== Volactin (volA) in Haloferax volcanii ==

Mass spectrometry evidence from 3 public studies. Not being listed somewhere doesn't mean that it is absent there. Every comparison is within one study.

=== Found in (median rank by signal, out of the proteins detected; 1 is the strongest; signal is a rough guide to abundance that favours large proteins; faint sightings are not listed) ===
  cultured cells; rank 58 of 2100 (2 studies, 30 to 85)

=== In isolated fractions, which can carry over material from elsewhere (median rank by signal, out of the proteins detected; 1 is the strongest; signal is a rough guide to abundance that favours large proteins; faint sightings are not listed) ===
  cultured cells, membranes; rank 350 of 2200 (1 study)
  cultured cells, soluble fraction; rank 360 of 2200 (1 study)